**phosphatidate phosphatase (Lpin1), Rattus norvegicus**

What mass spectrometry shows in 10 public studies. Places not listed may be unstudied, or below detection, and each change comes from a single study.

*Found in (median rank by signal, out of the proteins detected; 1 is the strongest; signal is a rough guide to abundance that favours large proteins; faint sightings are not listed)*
  heart  #2300 of 5700 (2 studies, 1600 to 3000)
  left atrium  #2700 of 5600 (1 study)
  left ventricle  #2700 of 5400 (1 study)
  right ventricle  #2800 of 5300 (1 study)
  right atrium  #2900 of 5700 (1 study)
  INS-1E cells  #3900 of 10000 (1 study)
  cultured neuronal cells  #3100 of 6300 (1 study)
  neurointermediate lobe of pituitary  #3800 of 7800 (1 study)
  hippocampus  #3800 of 6700 (2 studies, 3100 to 4600)

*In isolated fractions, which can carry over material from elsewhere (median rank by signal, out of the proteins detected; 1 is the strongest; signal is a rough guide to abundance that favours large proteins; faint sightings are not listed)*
  INS-1E cells, cytoplasm  #1600 of 6800 (1 study)

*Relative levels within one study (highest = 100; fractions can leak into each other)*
  fractions of INS-1E cells: cytoplasm 100, whole 25, membranes 5, nucleus 5

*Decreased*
  Tbx18 transduction vs GFP transduction, in neonatal rat ventricular myocytes in culture: 1.8-fold (n=5)
  iE-DAP (24 h) vs untreated, in rat alveolar macrophage NR8383 cells: 2.9-fold (n=4)

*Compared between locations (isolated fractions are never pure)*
  cytoplasm vs total lysate, in Rattus norvegicus INS-1E cells: 2.8-fold higher (n=3)
  membrane fraction vs total lysate, in Rattus norvegicus INS-1E cells: 6-fold lower (n=3)
  nucleus vs total lysate, in Rattus norvegicus INS-1E cells: 5.6-fold lower (n=3)